Metabolites identified in an ethyl acetate extract of marine actinomycete strain PTE-036 from Estremadura Spur sediments

PTE-036 is a filamentous actinomycete cultured from seafloor sediment, 200 to 350 m deep, in the Estremadura Spur pockmark field off Portugal. The strain was grown for 7 days in A1 liquid medium. The culture broth was extracted with ethyl acetate and the crude extract was profiled by reversed-phase LC-MS/MS in positive ion mode. Compound names come from matching fragmentation spectra to reference libraries.

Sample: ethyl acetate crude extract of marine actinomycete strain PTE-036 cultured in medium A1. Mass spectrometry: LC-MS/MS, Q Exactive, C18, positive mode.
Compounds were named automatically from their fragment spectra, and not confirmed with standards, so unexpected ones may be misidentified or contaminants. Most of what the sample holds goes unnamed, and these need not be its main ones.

2-(7-Hydroxy-6-methyloctyl)-2H-furan-5-one
Antimycin A
Antimycin A3
Cyclo(Trp-Pro)

Antimycin A and antimycin A3 are depsipeptide antibiotics made by Streptomyces; they block mitochondrial respiratory complex III. The butenolide 2-(7-hydroxy-6-methyloctyl)-2H-furan-5-one resembles the signalling molecules that Streptomyces use to switch on antibiotic production. Cyclo(Trp-Pro) is a common microbial cyclic dipeptide, but it can also come from the medium.